## Mus musculus Mctp1 Multiple C2 and transmembrane domain-containing protein 1

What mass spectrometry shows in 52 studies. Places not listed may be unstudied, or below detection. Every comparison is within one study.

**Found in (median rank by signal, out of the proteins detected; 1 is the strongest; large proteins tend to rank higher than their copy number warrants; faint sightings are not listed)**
- MutuDC cells — rank 2200 of 5200 (1 study)
- prefrontal cortex — rank 2500 of 6200 (3 studies, 2300 to 3600)
- thalamus — rank 3300 of 8800 (1 study)
- cerebral cortex — rank 3200 of 7600 (2 studies, 3100 to 3300)
- peritoneal macrophages — rank 3100 of 6800 (1 study)
- dentate gyrus — rank 2600 of 4700 (1 study)
- brain — rank 3300 of 7100 (12 studies, middle half 2700 to 4300)
- striatum — rank 3500 of 7200 (4 studies, 1600 to 4600)
- cerebellum — rank 3400 of 6700 (4 studies, 3200 to 4700)
- cortical neurons — rank 3900 of 8600 (1 study)
- liver — rank 4200 of 9600 (2 studies, 1900 to 6400)
- hippocampus — rank 3500 of 6600 (8 studies, middle half 3000 to 4200)
- primary neurons — rank 4100 of 9200 (1 study)
- mast cells — rank 4200 of 6600 (1 study)
- forearm bone — rank 4200 of 6400 (1 study)
- bone marrow-derived macrophages — rank 4700 of 7800 (1 study)
- hippocampal neurons — rank 5200 of 8000 (1 study)
- spinal cord macrophages — rank 5700 of 8400 (1 study)
- kidney — rank 7000 of 11000 (1 study)

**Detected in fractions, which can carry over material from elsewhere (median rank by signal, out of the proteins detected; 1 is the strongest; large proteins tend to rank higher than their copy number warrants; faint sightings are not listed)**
- prefrontal cortex, synaptic membranes — rank 430 of 3100 (1 study)
- hippocampus, synaptic membranes — rank 820 of 2900 (1 study)

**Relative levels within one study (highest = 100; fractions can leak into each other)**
- brain 100, liver 44, kidney 34
- frontal cortex 100, cerebellum 91, olfactory bulb 81, hippocampus 78, down to tectum 40

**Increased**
- brain of C57BL/6J mice; 4 weeks vs 1 week of age: 2.3× (n=9)

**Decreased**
- corpus callosum of mice; lysolecithin lesion at 7 dpi vs no injection: quantified only in 0 dpi control (n=4)
- Lin-negative leukemia stem cells sorted from spleens of leukemic mice; Slc6a6 (TauT) knockout vs wild type: 2.2× (n=5)
- MutuDC dendritic cell line from mouse; CpG vs mock: quantified only in mock (n=3)

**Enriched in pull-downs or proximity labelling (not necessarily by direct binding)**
- biotin-poly-dG (15-mer) pull-downs from brain lysate of 16-week-old C57BL/6J mice vs biotin-poly-dA (15-mer) pull-downs from brain lysate of 16-week-old C57BL/6J mice; poly-dG pull-down vs poly-dA pull-down: 16× (n=2)

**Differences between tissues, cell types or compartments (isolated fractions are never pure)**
- Mus musculus; cTECs vs mTECs: 1.4× lower (n=3)
- Mus musculus; kidney vs brain: 3× lower (n=2)
- Mus musculus; liver vs brain: 2.3× lower (n=2)
- Mus musculus membranes; lung vs liver: quantified only in Liver untreated (n=3)

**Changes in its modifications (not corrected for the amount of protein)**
- S182 phosphorylation (E9PV86): cortex of 4-6 week-old mice; TrkC D240A;D242A knock-in vs wild type: 1.5× higher (n=4)
- S407 phosphorylation (E9PV86): cultured hippocampal neurons from mouse embryos (DIV21); high KCl (56 mM, 5 min) vs low KCl (5.6 mM, 5 min): 1.8× higher (n=4)